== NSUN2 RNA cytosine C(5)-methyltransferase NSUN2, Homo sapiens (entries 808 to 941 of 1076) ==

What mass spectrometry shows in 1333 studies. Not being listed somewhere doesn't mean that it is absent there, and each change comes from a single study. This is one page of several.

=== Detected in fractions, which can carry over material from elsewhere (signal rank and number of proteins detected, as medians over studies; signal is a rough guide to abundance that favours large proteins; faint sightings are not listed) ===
LNCaP cells, extracellular vesicles | #760 of 3800 (1 study)
cancer-associated fibroblasts, culture medium | #790 of 4100 (1 study)
TOM-1 cells, cell surface | #590 of 2300 (1 study)
PC-3 cells, membranes | #840 of 4600 (1 study)
RPE1 cells, DNA-protein cross-links | #610 of 2200 (1 study)
fibroblasts, organelles | #1100 of 6700 (1 study)
HEK293T cells, extracellular vesicles | #620 of 2100 (2 studies, 600 to 630)
SUP-B15 cells, cell surface | #660 of 2300 (1 study)
lung cancer cell lines, culture medium | #870 of 4100 (1 study)
RPMI 8226 cells, cell surface | #800 of 3400 (1 study)
MDA-MB-231 cells, cytosol | #890 of 4200 (1 study)
fibroblasts, organelles (Homo sapiens with Murine respirovirus) | #1100 of 6700 (1 study)
HBEC34-KT cells, culture medium | #980 of 5000 (1 study)
MDA-MB-231 cells, culture medium | #770 of 3000 (1 study)
BLaER1 cells, chromatin | #990 of 4800 (1 study)
Expi293F cells, extracellular vesicles | #790 of 2900 (1 study)
16HBE14o- cells, microvesicles | #920 of 3800 (1 study)
HNSCC cell lines, culture medium | #820 of 3000 (1 study)
virions (Zaire ebolavirus with Homo sapiens) | #870 of 3300 (1 study)
glioblastoma cells, mitochondria-associated membranes | #1500 of 7500 (1 study)
K562 cells, lysosomes | #1100 of 3700 (1 study)
kidney organoids, extracellular matrix | #1000 of 3500 (1 study)
kidney organoids, cellular fraction | #1200 of 4100 (1 study)
engineered vascular tissue, ECM-enriched extract (guanidine) | #1600 of 7800 (1 study)
IMR-90 cells, insoluble fraction | #1600 of 7300 (1 study)
NGP cells, plasma membrane | #1400 of 5500 (1 study)
engineered vascular tissue, soluble extract | #1800 of 8100 (1 study)
HEK293 cells, chromatin | #1300 of 4500 (1 study)

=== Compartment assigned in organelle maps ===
cytosol | U2OS cells, THP-1 cells, iPSC-CMs, CFBE41o- cells, A549 cells
nucleus | NCI-H1568 cells, NCI-H1975 cells, NCI-H2009 cells, NCI-H727 cells, MRC-5 cells, iNeurons
high-density nucleosol, including ribosome | HCC827 cells, MCF7 cells, NCI-H322 cells, U251 cells

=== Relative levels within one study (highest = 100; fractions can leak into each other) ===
pleura cancer cell lines 100, haematopoietic and lymphoid cancer cell lines 77, lung cancer cell lines 71, biliary tract cancer cell lines 69, down to thyroid cancer cells 35
HCC1937 cells 100, HCC70 cells 88, HCC1954 cells 79, SK-BR-3 cells 70, down to LCC2 cells 54
HCC38 cells 100, BT-20 cells 85, HCC1143 cells 72, HCC1419 cells 69, down to CAL-51 cells 41
SCC61 cells 100, SQ20B cells 41, JSQ-3 cells 1
induced pluripotent stem cells 100, neural progenitor cells 35, cortical neurons 24
induced pluripotent stem cells 100, embryoid bodies 74, foreskin fibroblasts 56
PLB-985 cells 100, NB4 cells 93, OCI-AML3 cells 88, HL-60 cells 79, down to EOL-1 cells 35
G-361 cells 100, A375 cells 93, SK-MEL-3 cells 73, SH-4 cells 56, down to RPMI-7951 cells 37
A3 cells 100, MN-60 cells 84, TANOUE cells 76, HPB-ALL cells 76, down to P12-ICHIKAWA cells 48
SU.86.86 cells 100, KYSE-270 cells 81, COR-L24 cells 47, TT cells 31
2102Ep cells 100, embryonic stem cells 95, foreskin fibroblasts 8
MKN cells 100, HFE cells 30, NUGC cells 26
HuH-6 cells 100, SNU-182 cells 93, Hep3B cells 85, HuH-1 cells 84, down to Huh7 cells 45
SK-MEL-147 cells 100, NCI-H1975 cells 100, A431 cells 98, NCI-H2030 cells 83, down to SK-MEL-2 cells 31
HPAC cells 100, PANC-1 cells 49, MIA PaCa-2 cells 38, AsPC-1 cells 35, down to SW1990 cells 33
Huh-6 cells 100, SNU-182 cells 93, Hep3B cells 85, HuH-1 cells 84, down to Huh7 cells 45
PANC-1 cells 100, PANC-1 and stellate cell co-culture 85, pancreatic stellate cells 9
PANC-1 cells 100, PANC-1 and stellate cell co-culture 81, pancreatic stellate cells 7
CaOV3 cells 100, JHOC-5 cells 89, NIH:OVCAR-3 cells 87, A2780 cells 64, down to ES-2 cells 37
gastric tumor tissue 100, gastric tumor tissue immune cells 32
fractions of neural stem cells: cytosol 100, whole 92, nucleus 34
BT-549 cells 100, MDA-MB-231 cells 51, MCF10A cells 48
fractions of MDA-MB-231 cells: small extracellular vesicles 100, motile vesicles 61, blebbisomes 56, large extracellular vesicles 21

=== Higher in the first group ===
surgically resected breast tissue from patients with triple-negative breast cancer | triple-negative breast tumor vs matched adjacent non-tumor tissue | 2.4× (n=9)
primary normal human bronchial epithelial cells (NHBE) grown in culture | DZNep vs vehicle, mock-infected | 1.6× (n=6)
human BT-549 breast cancer cells vs human MCF-10A breast epithelial cells | BT-549 triple-negative breast cancer cells vs non-tumorigenic MCF-10A cells | 2× (n=9)
extracellular vesicles isolated from the interstitium of human colon tissue | colon tumour vs non-tumour mucosa | 3.4× (n=10)
formalin-fixed paraffin-embedded tissue from colorectal cancer patients | primary colorectal cancer tumour vs normal colon tissue | 1.9× (n=16)
colon tissue from colorectal cancer patients | colorectal cancer tumor vs adjacent normal tissue | 1.6× (n=45)
colorectal adenocarcinoma tissue of colorectal cancer patients vs colonic mucosa of colorectal cancer patients | colorectal adenocarcinoma vs matched benign colonic mucosa | 1.9× (n=15)
crude chromatin fraction of human HEK293 cells | heat shock vs control | 4.5× (n=3)
crude chromatin fraction of human HEK293 cells | heat shock followed by recovery vs control | 3.4× (n=3)
human HEK293 wild-type cells | hypoxia (1% O2, 1 week) vs normoxia (21% O2) | 1.6× (n=3)
human HEK293T cells | MG132 vs DMSO in cysteine-free medium | 1.8× (n=4)
human induced pluripotent stem cells 201B7 vs human dermal fibroblasts HDF1388 in culture | iPSC 201B7 vs parental dermal fibroblasts | 6.9× (n=3)
small extracellular vesicles from the supernatant of human iPSC-derived astrocytes | JC polyomavirus infection (day 14) vs mock infection | 5.6× (n=4)
small extracellular vesicles from the supernatant of human iPSC-derived astrocytes | JC polyomavirus infection (day 21) vs mock infection | 5.5× (n=4)
small extracellular vesicles from the supernatant of human iPSC-derived astrocytes | JC polyomavirus infection (day 28) vs mock infection | 15× (n=4)
human Ff-I01 iPSCs differentiated into hepatocyte-like cells in 2D culture | day 4 of differentiation vs day 0 iPSCs | 1.4× (n=2)
liver tissue from patients with hepatocellular carcinoma | hepatocellular carcinoma tumor vs adjacent non-tumor tissue | 2.4× (n=124)
human LNCaP prostate cancer cells vs human RWPE-1 benign prostate epithelial cells | LNCaP prostate cancer cells vs benign RWPE-1 cells, both in MEM | 1.6× (n=3)
surgically resected lung tissue from lung adenocarcinoma patients | lung adenocarcinoma vs matched adjacent normal lung | 5.1× (n=22)
lung tissue of non-small cell lung cancer patients | lung tumor vs normal tumor-adjacent tissue | 1.7× (n=25)
early-stage non-small cell lung cancer tumours | large cell neuroendocrine carcinoma vs adenocarcinoma | 1.3× (n=10)
human MCF7 breast cancer cells | tamoxifen-resistant (TAMR) vs parental, both serum-starved and unstimulated | 1.5× (n=3)
human OE33 oesophageal adenocarcinoma cells | radioresistant OE33R vs parental radiosensitive OE33P | 1.8× (n=4)
formalin-fixed paraffin-embedded pancreas tissue from people | acinar cell carcinoma vs normal | 3.6× (n=9)
formalin-fixed paraffin-embedded pancreas tissue from people | pancreatoblastoma vs normal | 3.1× (n=9)
formalin-fixed paraffin-embedded pancreas tissue from people | pancreatic ductal adenocarcinoma vs normal | 3.2× (n=9)
human PaTu-8902 pancreatic cancer cells | 500 nM brequinar (7 days) vs DMSO | 1.3× (n=3)
human PaTu-8902 pancreatic cancer cells | 5 uM brequinar (7 days) vs DMSO | 1.8× (n=3)
single human PC3 prostate cancer cells | cisplatin-induced drug-resistant cells vs parental | 1.7× (n=72)
human RC-K8 lymphoma cell clones | ZNF217 knockout vs wild type | 1.3× (n=4)
human induced pluripotent stem cell-derived retinal pigment epithelium monolayers | 12 h after enzymatic dissociation vs undissociated monolayer | 1.4× (n=3)
human induced pluripotent stem cell-derived retinal pigment epithelium monolayers | 48 h after enzymatic dissociation vs undissociated monolayer | 1.4× (n=3)
chromatin fraction of human U2OS ARH3 knockout cells | olaparib vs DMSO, both ARH3 knockout with 90 min H2O2 | 1.9× (n=4)

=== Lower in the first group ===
human 1BR3-hTERT immortalized fibroblasts | 6 Gy irradiation (48 h) vs untreated, in PBRM1 knockout cells | 1.3× (n=2)
human A1847 ovarian cancer cells | dBET6-resistant vs parental | 1.5× (n=4)
human bone marrow-derived mesenchymal stromal cells expanded in culture | adipogenic differentiation (14 days) vs undifferentiated | 2× (n=5)
human cerebral organoids derived from stem cells | day 43 vs day 0 of differentiation | 1.5× (n=4)
human cerebral organoids derived from stem cells | day 70 vs day 0 of differentiation | 1.7× (n=4)
human cerebral organoids derived from stem cells | day 120 vs day 0 of differentiation | 1.7× (n=4)
10-week cortical organoids differentiated from human induced pluripotent stem cells vs human induced pluripotent stem cells (UCLiOO017-A-1 line) | cortical organoids (IDMA medium) vs undifferentiated iPSCs | 3.4× (n=3)
10-week cortical organoids differentiated from human induced pluripotent stem cells vs human induced pluripotent stem cells (UCLiOO017-A-1 line) | cortical organoids (BrainPhys medium) vs undifferentiated iPSCs | 2.5× (n=3)
normal human dermal fibroblasts cultured in vitro | conversion into adipocyte-like cells vs non-converted fibroblasts | 4.1× (n=6)
human neural stem cells differentiated in culture for 14 days vs human neural stem cells in culture | 14 days of differentiation (PBS) vs undifferentiated | 1.5× (n=3)
human DU145 prostate cancer cells | menadione vs untreated | 1.6× (n=4)
embryoid bodies differentiated from human hi12 iPSCs vs human hi12 induced pluripotent stem cells | embryoid bodies vs iPSCs | 1.4× (n=3)
esophageal biopsies from humans | Barrett's esophagus vs normal esophagus | 1.6× (n=5)
human HCT-116 colon cancer cells | CB039 (24 h) vs DMSO | 1.5× (n=4)
human HCT116 cells | indisulam (24 h) vs DMSO | 1.7× (n=6)
human Flp-In T-REx HEK293 cells inducibly expressing V5-FLAG-tagged GCase or empty vector | E326K GCase overexpression vs empty vector | 1.5× (n=2)
human Flp-In T-REx HEK293 cells inducibly expressing V5-FLAG-tagged GCase or empty vector | L444P GCase overexpression vs empty vector | 1.4× (n=2)
human HEK293T cells | chronic heat stress 39 °C for 4 days vs 37 °C, wild type | 1.9× (n=3)
human HEK293T cells | chronic heat stress 39 °C for 4 days vs 37 °C, Hsp90α knockout | 1.6× (n=3)
human HEK293T cells | chronic heat stress 39 °C for 4 days vs 37 °C, Hsp90β knockout | 1.5× (n=3)
human induced pluripotent stem cells undergoing hepatogenic differentiation | day 12 of HC3X differentiation vs day 0 undifferentiated | 3.3× (n=4)
human induced pluripotent stem cells undergoing hepatogenic differentiation | day 20 of HC3X differentiation vs day 0 undifferentiated | 3.5× (n=4)
human HG-3 chronic lymphocytic leukaemia cells, fludarabine-resistance model 3 (doubling exposure) | fludarabine-resistant vs sensitive cells, both with DMSO | 1.6× (n=4)
human HL-60 cells | ATRA (10 µM, 72 h) vs no ATRA, wild type | 1.6× (n=2)
human hTERT RPE-1 retinal pigment epithelial cells | ionizing radiation-induced senescence vs proliferating cells | 1.8× (n=4)
human Huh7 cells | 10 µM DUBTAC A1 (48 h) vs DMSO | 1.9× (n=3)
human imBMEP-A immortalized bone marrow erythroid progenitor cells | day 7 vs day 0 of differentiation | 1.7× (n=8)
human hiPSC-derived Ngn2-induced neurons vs human hiPSCs | Ngn2-induced neurons (18 days) vs hiPSCs | 1.6× (n=2)
H9 human embryonic stem cells differentiating into induced neurons by NGN2 induction | day 2 vs day 0 of neuronal differentiation | 1.5× (n=2)
H9 human embryonic stem cells differentiating into induced neurons by NGN2 induction | day 4 vs day 0 of neuronal differentiation | 1.5× (n=2)
H9 human embryonic stem cells differentiating into induced neurons by NGN2 induction | day 6 vs day 0 of neuronal differentiation | 1.6× (n=2)
H9 human embryonic stem cells differentiating into induced neurons by NGN2 induction | day 8 vs day 0 of neuronal differentiation | 1.6× (n=2); this study has 2 more such comparisons
human iPSC-derived NGN2-induced glial-free excitatory neurons (igNeurons) differentiated from iPSCs | 9 days of differentiation vs undifferentiated iPSCs | 2.4× (n=3)
human iPSC-derived NGN2-induced glial-free excitatory neurons (igNeurons) differentiated from iPSCs | day 40 neurons vs undifferentiated iPSCs | 6.3× (n=3)
human iPSC-derived cardiomyocytes | day 60 vs day 5 of maturation, wild type | 2.8× (n=3)
human iPSC-derived cardiomyocytes | day 60 vs day 5 of maturation, cTnC D65A mutant | 2× (n=3)
human induced pluripotent stem cells differentiated into keratinocytes in culture | day 17 of differentiation vs day 0 | 1.8× (n=5)
human KOLF2.1J iPSCs differentiated into neurons in culture | day 10 of neuronal differentiation vs undifferentiated iPSCs | 1.7× (n=5)
human KOLF2.1J iPSCs differentiated into neurons in culture | day 14 of neuronal differentiation vs undifferentiated iPSCs | 2× (n=5)
human KOLF2.1J iPSCs differentiated into neurons in culture | day 21 of neuronal differentiation vs undifferentiated iPSCs | 2.2× (n=5)
human KOLF2.1J iPSCs differentiated into neurons in culture | day 28 of neuronal differentiation vs undifferentiated iPSCs | 2.3× (n=5)
human Ff-I01 iPSCs differentiated into hepatocyte-like cells in 2D culture | day 11 of differentiation vs day 0 iPSCs | 1.4× (n=3)
human Ff-I01 iPSCs differentiated into hepatocyte-like cells in 2D culture | day 13 of differentiation vs day 0 iPSCs | 1.8× (n=3)
human Ff-I01 iPSCs differentiated into hepatocyte-like cells in 2D culture | day 17 of differentiation vs day 0 iPSCs | 2.2× (n=2)
human Ff-I01 iPSCs differentiated into hepatocyte-like cells in 2D culture | day 21 of differentiation vs day 0 iPSCs | 1.8× (n=3)
human jejunal enteroids derived from adult stem cells | apical-out suspension culture vs Matrigel culture, both in differentiation medium for 6 days | 1.7× (n=4)
human Jurkat T cells | C646 (20 µM) vs DMSO | 2.4× (n=3)